# Potassium-transporting ATPase KdpC subunit (kdpC), Pseudomonas aeruginosa

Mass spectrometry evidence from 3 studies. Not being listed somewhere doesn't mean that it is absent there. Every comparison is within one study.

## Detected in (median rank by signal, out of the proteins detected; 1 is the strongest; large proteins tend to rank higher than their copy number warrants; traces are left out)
cultured cells  #1500 of 3500 (2 studies, 930 to 2100)
intracellular in epithelial cells (Pseudomonas aeruginosa with Homo sapiens)  #2800 of 4200 (1 study)

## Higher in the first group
Pseudomonas aeruginosa clinical isolate LESB58 grown in cation-adjusted Mueller-Hinton broth; carbenicillin (4 h) vs untreated 4 h control: 1.9× (n=4)